Rattus norvegicus Gpam – Glycerol-3-phosphate acyltransferase 1, mitochondrial

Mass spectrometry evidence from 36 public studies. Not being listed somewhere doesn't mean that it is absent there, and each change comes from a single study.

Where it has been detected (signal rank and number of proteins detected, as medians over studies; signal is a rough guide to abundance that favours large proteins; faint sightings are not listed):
heart ventricle	#1000 of 2100 (1 study)
liver	#1700 of 3500 (10 studies, middle half 1500 to 1900)
heart	#2200 of 4500 (6 studies, 2100 to 3000)
ovary	#1600 of 2300 (1 study)
heart left ventricle	#2000 of 3400 (3 studies, 1900 to 2500)
frontal cortex	#2800 of 6700 (1 study)
prostate	#2200 of 3900 (1 study)
right ventricle	#2600 of 5300 (1 study)
left ventricle	#2600 of 5400 (1 study)
cultured neuronal cells	#3000 of 6300 (1 study)
left atrium	#2900 of 5600 (1 study)
right atrium	#3000 of 5700 (1 study)
oligodendrocyte precursor cells	#2400 of 3400 (1 study)
R28 cells	#2600 of 4200 (1 study)
kidney tubules	#3500 of 5900 (1 study)
spinal cord	#3500 of 5700 (2 studies, 3200 to 3800)
kidney	#4300 of 7600 (2 studies, 3700 to 4800)
neurointermediate lobe of pituitary	#4200 of 6800 (1 study)
INS-1E cells	#5100 of 10000 (1 study)
hippocampus	#4700 of 8500 (2 studies, 4500 to 4900)

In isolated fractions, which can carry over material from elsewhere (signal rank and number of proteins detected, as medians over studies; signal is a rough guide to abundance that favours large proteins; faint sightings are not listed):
L6 myoblasts, membranes	#1500 of 6200 (1 study)
liver, microsomes	#1400 of 5400 (1 study)

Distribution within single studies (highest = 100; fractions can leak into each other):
fractions of INS-1E cells: membranes 100, nucleus 51, whole 38

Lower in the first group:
Rbm20 knockout vs wild type, in ventricular heart tissue of 3-week-old rats: 1.6x (n=8)

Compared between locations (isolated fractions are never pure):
membrane fraction vs total lysate, in Rattus norvegicus INS-1E cells: 2.1x higher (n=3)
testis vs liver, both fresh frozen, in Rattus norvegicus: 3.9x lower (n=4)